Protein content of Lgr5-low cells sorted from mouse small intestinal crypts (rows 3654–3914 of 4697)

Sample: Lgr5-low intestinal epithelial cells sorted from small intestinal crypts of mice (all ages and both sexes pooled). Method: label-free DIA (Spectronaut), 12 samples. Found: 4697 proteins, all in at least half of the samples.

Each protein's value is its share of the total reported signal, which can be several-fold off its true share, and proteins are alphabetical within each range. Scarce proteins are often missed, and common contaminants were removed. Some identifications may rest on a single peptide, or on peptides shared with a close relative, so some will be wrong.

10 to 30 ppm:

| gene | accession | protein |
| --- | --- | --- |
| Aars2 | Q14CH7 | Alanine--tRNA ligase, mitochondrial |
| Abcf3 | Q8K268 | ATP-binding cassette sub-family F member 3 |
| Actr1a | P61164 | Alpha-centractin |
| Agr3 | Q8R3W7 | Anterior gradient protein 3 |
| Aifm2 | Q8BUE4 | Ferroptosis suppressor protein 1 |
| Akr1b8 | P45377 | Aldose reductase-related protein 2 |
| Aldh1l2 | Q8K009 | Mitochondrial 10-formyltetrahydrofolate dehydrogenase |
| Ankrd28 | Q505D1 | Serine/threonine-protein phosphatase 6 regulatory ankyrin repeat subunit A |
| App | P12023 | Amyloid-beta precursor protein |
| Arfgef2 | A2A5R2 | Brefeldin A-inhibited guanine nucleotide-exchange protein 2 |
| Arfgef3 | Q3UGY8 | Brefeldin A-inhibited guanine nucleotide-exchange protein 3 |
| Arfrp1 | Q8BXL7 | ADP-ribosylation factor-related protein 1 |
| Arhgap12 | Q8C0D4 | Rho GTPase-activating protein 12 |
| Arih2 | Q9Z1K6 | E3 ubiquitin-protein ligase ARIH2 |
| Arpc1a | Q9R0Q6 | Actin-related protein 2/3 complex subunit 1A |
| Ass1 | P16460 | Argininosuccinate synthase |
| Atxn2 | O70305 | Ataxin-2 |
| Bag3 | Q9JLV1 | BAG family molecular chaperone regulator 3 |
| Bag5 | Q8CI32 | BAG family molecular chaperone regulator 5 |
| Bcl2l15 | Q08ED0 | Bcl-2-like protein 15 |
| Bcl7c | O08664 | B-cell CLL/lymphoma 7 protein family member C |
| Bco2 | Q99NF1 | Carotenoid-cleaving dioxygenase, mitochondrial |
| Bin3 | Q9JI08 | Bridging integrator 3 |
| Bmp2k | Q91Z96 | BMP-2-inducible protein kinase |
| Bspry | Q80YW5 | B box and SPRY domain-containing protein |
| Cant1 | Q8VCF1 | Soluble calcium-activated nucleotidase 1 |
| Carnmt1 | Q80UY1 | Carnosine N-methyltransferase |
| Cc2d1a | Q8K1A6 | Coiled-coil and C2 domain-containing protein 1A |
| Ccdc86 | Q9JJ89 | Coiled-coil domain-containing protein 86 |
| Cdc16 | Q8R349 | Cell division cycle protein 16 homolog |
| Cdkal1 | Q91WE6 | Threonylcarbamoyladenosine tRNA methylthiotransferase |
| Cdkn1b | P46414 | Cyclin-dependent kinase inhibitor 1B |
| Chaf1b | Q9D0N7 | Chromatin assembly factor 1 subunit B |
| Chd1 | P40201 | Chromodomain-helicase-DNA-binding protein 1 |
| Chka | O54804 | Choline kinase alpha |
| Chp2 | Q9D869 | Calcineurin B homologous protein 2 |
| Clcc1 | Q99LI2 | Chloride channel CLIC-like protein 1 |
| Clpb | Q60649 | Mitochondrial disaggregase |
| Cmtm4 | Q8CJ61 | CKLF-like MARVEL transmembrane domain-containing protein 4 |
| Cnot11 | Q9CWN7 | CCR4-NOT transcription complex subunit 11 |
| Cnot8 | Q9D8X5 | CCR4-NOT transcription complex subunit 8 |
| Cnpy4 | Q8BQ47 | Protein canopy homolog 4 |
| Cog3 | Q8CI04 | Conserved oligomeric Golgi complex subunit 3 |
| Cog8 | Q9JJA2 | Conserved oligomeric Golgi complex subunit 8 |
| Cops7b | Q8BV13 | COP9 signalosome complex subunit 7b |
| Coq8b | Q566J8 | Atypical kinase COQ8B, mitochondrial |
| Crym | O54983 | Ketimine reductase mu-crystallin |
| Ctr9 | Q62018 | RNA polymerase-associated protein CTR9 homolog |
| Ctu2 | Q3U308 | Cytoplasmic tRNA 2-thiolation protein 2 |
| Cutc | Q9D8X1 | Copper homeostasis protein cutC homolog |
| Dcun1d1 | Q9QZ73 | DCN1-like protein 1 |
| Ddx41 | Q91VN6 | Probable ATP-dependent RNA helicase DDX41 |
| Def6 | Q8C2K1 | Differentially expressed in FDCP 6 |
| Dnaaf19 | Q9D9P2 | Dynein axonemal assembly factor 19 |
| Dpysl5 | Q9EQF6 | Dihydropyrimidinase-related protein 5 |
| Dym | Q8CHY3 | Dymeclin |
| Edc3 | Q8K2D3 | Enhancer of mRNA-decapping protein 3 |
| Eif1ad | Q3THJ3 | Probable RNA-binding protein EIF1AD |
| Eif4e2 | Q8BMB3 | Eukaryotic translation initiation factor 4E type 2 |
| Elf1 | Q60775 | ETS-related transcription factor Elf-1 |
| Elmo1 | Q8BPU7 | Engulfment and cell motility protein 1 |
| Elp3 | Q9CZX0 | Elongator complex protein 3 |
| Elp4 | Q9ER73 | Elongator complex protein 4 |
| Ephb2 | P54763 | Ephrin type-B receptor 2 |
| Epn1 | Q80VP1 | Epsin-1 |
| Ergic2 | Q9CR89 | Endoplasmic reticulum-Golgi intermediate compartment protein 2 |
| Eri1 | Q7TMF2 | 3'-5' exoribonuclease 1 |
| Erlec1 | Q8VEH8 | Endoplasmic reticulum lectin 1 |
| Esrra | O08580 | Steroid hormone receptor ERR1 |
| Exoc2 | Q9D4H1 | Exocyst complex component 2 |
| Exoc4 | O35382 | Exocyst complex component 4 |
| Exoc5 | Q3TPX4 | Exocyst complex component 5 |
| Exog | Q8C163 | Nuclease EXOG, mitochondrial |
| Fam120c | Q8C3F2 | Constitutive coactivator of PPAR-gamma-like protein 2 |
| Fbxo3 | Q9DC63 | F-box only protein 3 |
| Fbxo30 | Q8BJL1 | F-box only protein 30 |
| Fcho2 | Q3UQN2 | F-BAR domain only protein 2 |
| Fhit | O89106 | Bis(5'-adenosyl)-triphosphatase |
| Fhl2 | O70433 | Four and a half LIM domains protein 2 |
| Fnbp4 | Q6ZQ03 | Formin-binding protein 4 |
| Gal3st2 | Q6XQH0 | Galactose-3-O-sulfotransferase 2 |
| Galns | Q571E4 | N-acetylgalactosamine-6-sulfatase |
| Galnt5 | Q8C102 | Polypeptide N-acetylgalactosaminyltransferase 5 |
| Gan | Q8CA72 | Gigaxonin |
| Ggh | Q9Z0L8 | Gamma-glutamyl hydrolase |
| Gid8 | Q9D7M1 | Glucose-induced degradation protein 8 homolog |
| Gnl1 | P36916 | Guanine nucleotide-binding protein-like 1 |
| Golga4 | Q91VW5 | Golgin subfamily A member 4 |
| Gpalpp1 | Q69ZC8 | GPALPP motifs-containing protein 1 |
| Gpkow | Q56A08 | G-patch domain and KOW motifs-containing protein |
| Gpr108 | Q91WD0 | Protein GPR108 |
| Gpr89 | Q8BS95 | Golgi pH regulator |
| Grn | P28798 | Progranulin |
| Heph | Q9Z0Z4 | Hephaestin |
| Hmg20a | Q9DC33 | High mobility group protein 20A |
| Hnf1a | P22361 | Hepatocyte nuclear factor 1-alpha |
| Hook2 | Q7TMK6 | Protein Hook homolog 2 |
| Iba57 | Q8CAK1 | Iron-sulfur cluster assembly factor IBA57, mitochondrial |
| Ier3ip1 | Q9CR20 | Immediate early response 3-interacting protein 1 |
| Ifih1 | Q8R5F7 | Interferon-induced helicase C domain-containing protein 1 |
| Incenp | Q9WU62 | Inner centromere protein |
| Ing3 | Q8VEK6 | Inhibitor of growth protein 3 |
| Inpp5b | Q8K337 | Type II inositol 1,4,5-trisphosphate 5-phosphatase |
| Irak4 | Q8R4K2 | Interleukin-1 receptor-associated kinase 4 |
| Irgq | Q8VIM9 | Immunity-related GTPase family Q protein |
| Itm2b | O89051 | Integral membrane protein 2B |
| Kctd16 | Q5DTY9 | BTB/POZ domain-containing protein KCTD16 |
| Lactb | Q9EP89 | Serine beta-lactamase-like protein LACTB, mitochondrial |
| Lage3 | Q9CR70 | EKC/KEOPS complex subunit Lage3 |
| Leo1 | Q5XJE5 | RNA polymerase-associated protein LEO1 |
| Limd1 | Q9QXD8 | LIM domain-containing protein 1 |
| Lmtk2 | Q3TYD6 | Serine/threonine-protein kinase LMTK2 |
| Lrrc1 | Q80VQ1 | Leucine-rich repeat-containing protein 1 |
| Lyplal1 | Q3UFF7 | Lysophospholipase-like protein 1 |
| Mak16 | Q8BGS0 | Protein MAK16 homolog |
| Man2c1 | Q91W89 | Alpha-mannosidase 2C1 |
| Map2k4 | P47809 | Dual specificity mitogen-activated protein kinase kinase 4 |
| Map3k20 | Q9ESL4 | Mitogen-activated protein kinase kinase kinase 20 |
| Mapkapk3 | Q3UMW7 | MAP kinase-activated protein kinase 3 |
| Max | P28574 | Protein max |
| Mcrip1 | Q3UGS4 | Mapk-regulated corepressor-interacting protein 1 |
| Mettl1 | Q9Z120 | tRNA (guanine-N(7)-)-methyltransferase |
| Mettl13 | Q91YR5 | eEF1A lysine and N-terminal methyltransferase |
| Mindy1 | Q76LS9 | Ubiquitin carboxyl-terminal hydrolase MINDY-1 |
| Mipep | A6H611 | Mitochondrial intermediate peptidase |
| Mmtag2 | Q99LX5 | Multiple myeloma tumor-associated protein 2 homolog |
| Mospd2 | Q9CWP6 | Motile sperm domain-containing protein 2 |
| Mrm3 | Q5ND52 | rRNA methyltransferase 3, mitochondrial |
| Mrps11 | Q9DCA2 | Small ribosomal subunit protein uS11m |
| Mta1 | Q8K4B0 | Metastasis-associated protein MTA1 |
| Mvk | Q9R008 | Mevalonate kinase |
| Naaa | Q9D7V9 | N-acylethanolamine-hydrolyzing acid amidase |
| Nadsyn1 | Q711T7 | Glutamine-dependent NAD(+) synthetase |
| Nanp | Q9CPT3 | N-acylneuraminate-9-phosphatase |
| Nbn | Q9R207 | Nibrin |
| Ndufaf7 | Q9CWG8 | Protein arginine methyltransferase NDUFAF7, mitochondrial |
| Nek9 | Q8K1R7 | Serine/threonine-protein kinase Nek9 |
| Ngdn | Q9DB96 | Neuroguidin |
| Nip7 | Q9CXK8 | 60S ribosome subunit biogenesis protein NIP7 homolog |
| Nlrc4 | Q3UP24 | NLR family CARD domain-containing protein 4 |
| Noa1 | Q9JJG9 | Nitric oxide-associated protein 1 |
| Nol11 | Q8BJW5 | Nucleolar protein 11 |
| Nop14 | Q8R3N1 | Nucleolar protein 14 |
| Nrbp1 | Q99J45 | Nuclear receptor-binding protein |
| Nts | Q9D3P9 | Neurotensin/neuromedin N |
| Nubp2 | Q9R061 | Cytosolic Fe-S cluster assembly factor NUBP2 |
| Nudt14 | Q9D142 | Uridine diphosphate glucose pyrophosphatase NUDT14 |
| Nudt9 | Q8BVU5 | ADP-ribose pyrophosphatase, mitochondrial |
| Osbpl9 | A2A8Z1 | Oxysterol-binding protein-related protein 9 |
| P01648 | P01648 | Ig kappa chain V-V region HP 91A3 |
| Parl | Q5XJY4 | Presenilin-associated rhomboid-like protein, mitochondrial |
| Pars2 | Q8CFI5 | Probable proline--tRNA ligase, mitochondrial |
| Pea15 | Q62048 | Astrocytic phosphoprotein PEA-15 |
| Pelo | Q80X73 | Protein pelota homolog |
| Phax | Q9JJT9 | Phosphorylated adapter RNA export protein |
| Phip | Q8VDD9 | PH-interacting protein |
| Pi4k2b | Q8CBQ5 | Phosphatidylinositol 4-kinase type 2-beta |
| Pik3c2a | Q61194 | Phosphatidylinositol 4-phosphate 3-kinase C2 domain-containing subunit alpha |
| Pip4k2c | Q91XU3 | Phosphatidylinositol 5-phosphate 4-kinase type-2 gamma |
| Pir | Q9D711 | Pirin |
| Pla2g4a | P47713 | Cytosolic phospholipase A2 |
| Plbd2 | Q3TCN2 | Putative phospholipase B-like 2 |
| Pml | Q60953 | Protein PML |
| Ppic | P30412 | Peptidyl-prolyl cis-trans isomerase C |
| Ppox | P51175 | Protoporphyrinogen oxidase |
| Ppp2r5a | Q6PD03 | Serine/threonine-protein phosphatase 2A 56 kDa regulatory subunit alpha isoform |
| Prcp | Q7TMR0 | Lysosomal Pro-X carboxypeptidase |
| Prkcb | P68404 | Protein kinase C beta type |
| Prkg2 | Q61410 | cGMP-dependent protein kinase 2 |
| Prpf38b | Q80SY5 | Pre-mRNA-splicing factor 38B |
| Psen1 | P49769 | Presenilin-1 |
| Psmf1 | Q8BHL8 | Proteasome inhibitor PI31 subunit |
| Ptgfrn | Q9WV91 | Prostaglandin F2 receptor negative regulator |
| Ptpn1 | P35821 | Tyrosine-protein phosphatase non-receptor type 1 |
| Ptprk | P35822 | Receptor-type tyrosine-protein phosphatase kappa |
| Q3TQI7 | Q3TQI7 | Splicing factor C9orf78 homolog |
| Q80WR5 | Q80WR5 | UPF0688 protein C1orf174 homolog |
| Q8VE95 | Q8VE95 | UPF0598 protein C8orf82 homolog |
| Q9CWU4 | Q9CWU4 | UPF0690 protein C1orf52 homolog |
| Qrsl1 | Q9CZN8 | Glutamyl-tRNA(Gln) amidotransferase subunit A, mitochondrial |
| Rab17 | P35292 | Ras-related protein Rab-17 |
| Rab24 | P35290 | Ras-related protein Rab-24 |
| Racgap1 | Q9WVM1 | Rac GTPase-activating protein 1 |
| Rbbp5 | Q8BX09 | Retinoblastoma-binding protein 5 |
| Rbm5 | Q91YE7 | RNA-binding protein 5 |
| Rela | Q04207 | Transcription factor p65 |
| Rexo2 | Q9D8S4 | Oligoribonuclease, mitochondrial |
| Rimoc1 | Q8BR90 | RAB7A-interacting MON1-CCZ1 complex subunit 1 |
| Rnasel | Q05921 | 2-5A-dependent ribonuclease |
| Rnf20 | Q5DTM8 | E3 ubiquitin-protein ligase BRE1A |
| Rngtt | O55236 | mRNA-capping enzyme |
| Rprd2 | Q6NXI6 | Regulation of nuclear pre-mRNA domain-containing protein 2 |
| Rpusd4 | Q9CWX4 | Pseudouridylate synthase RPUSD4, mitochondrial |
| Rragc | Q99K70 | Ras-related GTP-binding protein C |
| Rreb1 | Q3UH06 | Ras-responsive element-binding protein 1 |
| Rrp1b | Q91YK2 | Ribosomal RNA processing protein 1 homolog B |
| Rrp7a | Q9D1C9 | Ribosomal RNA-processing protein 7 homolog A |
| Rufy1 | Q8BIJ7 | RUN and FYVE domain-containing protein 1 |
| Sco2 | Q8VCL2 | Protein SCO2 homolog, mitochondrial |
| Scrn3 | Q3TMH2 | Secernin-3 |
| Sel1l3 | Q80TS8 | Protein sel-1 homolog 3 |
| Serpinb5 | P70124 | Serpin B5 |
| Sh2d4a | Q9D7V1 | SH2 domain-containing protein 4A |
| Sh3glb2 | Q8R3V5 | Endophilin-B2 |
| Slc16a10 | Q3U9N9 | Monocarboxylate transporter 10 |
| Slc25a25 | A2ASZ8 | Mitochondrial adenyl nucleotide antiporter SLC25A25 |
| Slc7a7 | Q9Z1K8 | Y+L amino acid transporter 1 |
| Slu7 | Q8BHJ9 | Pre-mRNA-splicing factor SLU7 |
| Smad1 | P70340 | Mothers against decapentaplegic homolog 1 |
| Smpd4 | Q6ZPR5 | Sphingomyelin phosphodiesterase 4 |
| Smpdl3b | P58242 | Acid sphingomyelinase-like phosphodiesterase 3b |
| Snx27 | Q3UHD6 | Sorting nexin-27 |
| Sqle | P52019 | Squalene monooxygenase |
| Sqstm1 | Q64337 | Sequestosome-1 |
| Ss18 | Q62280 | Protein SSXT |
| Stk25 | Q9Z2W1 | Serine/threonine-protein kinase 25 |
| Stx16 | Q8BVI5 | Syntaxin-16 |
| Surf6 | P70279 | Surfeit locus protein 6 |
| Syf2 | Q9D198 | Pre-mRNA-splicing factor SYF2 |
| Szrd1 | Q6NXN1 | SUZ RNA-binding domain-containing |
| Tbc1d17 | Q8BYH7 | TBC1 domain family member 17 |
| Tbc1d8b | A3KGB4 | TBC1 domain family member 8B |
| Tbl1x | Q9QXE7 | F-box-like/WD repeat-containing protein TBL1X |
| Tdp2 | Q9JJX7 | Tyrosyl-DNA phosphodiesterase 2 |
| Tep1 | P97499 | Telomerase protein component 1 |
| Tfip11 | Q9ERA6 | Tuftelin-interacting protein 11 |
| Timm10b | Q9WV96 | Mitochondrial import inner membrane translocase subunit Tim10 B |
| Tmc4 | Q7TQ65 | Voltage-gated chloride channel TMC4 |
| Tmf1 | B9EKI3 | TATA element modulatory factor |
| Tmt1b | Q9DD20 | Thiol S-methyltransferase TMT1B |
| Tomm6 | Q9CQN3 | Mitochondrial import receptor subunit TOM6 homolog |
| Top3b | Q9Z321 | DNA topoisomerase 3-beta-1 |
| Tor1a | Q9ER39 | Torsin-1A |
| Tpmt | O55060 | Thiopurine S-methyltransferase |
| Tprn | A2AI08 | Taperin |
| Tram1 | Q91V04 | Translocating chain-associated membrane protein 1 |
| Trim32 | Q8CH72 | E3 ubiquitin-protein ligase TRIM32 |
| Trmt5 | Q9D0C4 | tRNA (guanine(37)-N(1))-methyltransferase |
| Tsen54 | Q8C2A2 | tRNA-splicing endonuclease subunit Sen54 |
| Tspo | P50637 | Translocator protein |
| Ttc1 | Q91Z38 | Tetratricopeptide repeat protein 1 |
| Ttc9c | Q810A3 | Tetratricopeptide repeat protein 9C |
| Txnl4a | P83877 | Thioredoxin-like protein 4A |
| Uaca | Q8CGB3 | Uveal autoantigen with coiled-coil domains and ankyrin repeats |
| Ube4b | Q9ES00 | Ubiquitin conjugation factor E4 B |
| Ubl4a | P21126 | Ubiquitin-like protein 4A |
| Ubqln4 | Q99NB8 | Ubiquilin-4 |
| Uqcc1 | Q9CWU6 | Ubiquinol-cytochrome c reductase complex assembly factor 1 |
| Usp16 | Q99LG0 | Ubiquitin carboxyl-terminal hydrolase 16 |
| Vars2 | Q3U2A8 | Valine--tRNA ligase, mitochondrial |
| Vkorc1l1 | Q6TEK5 | Vitamin K epoxide reductase complex subunit 1-like protein 1 |
| Vps51 | Q3UVL4 | Vacuolar protein sorting-associated protein 51 homolog |
| Wac | Q924H7 | WW domain-containing adapter protein with coiled-coil |
| Wdr48 | Q8BH57 | WD repeat-containing protein 48 |
| Wdr55 | Q9CX97 | WD repeat-containing protein 55 |
| Wipf2 | Q6PEV3 | WAS/WASL-interacting protein family member 2 |
| Xpo7 | Q9EPK7 | Exportin-7 |
| Yif1b | Q9CX30 | Protein YIF1B |
| Ythdf1 | P59326 | YTH domain-containing family protein 1 |
| Yy1/Yy2 | Q00899 | Transcriptional repressor protein YY1 |
| Zc3h14 | Q8BJ05 | Zinc finger CCCH domain-containing protein 14 |